Retinoid isomerohydrolase (Rpe65), Mus musculus [Q91ZQ5]

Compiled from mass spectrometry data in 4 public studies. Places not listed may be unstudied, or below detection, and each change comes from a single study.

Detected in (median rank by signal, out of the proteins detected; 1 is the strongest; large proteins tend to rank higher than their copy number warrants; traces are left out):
- neural retina [no. 1900 of 5300 (1 study)]
- retina [no. 3500 of 5400 (2 studies, 1900 to 5000)]

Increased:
- mouse embryonic fibroblasts and early iPSC colonies during reprogramming with Yamanaka factors; CYLD-deficient vs wild-type, day 3 of reprogramming: 2.3x (n=3)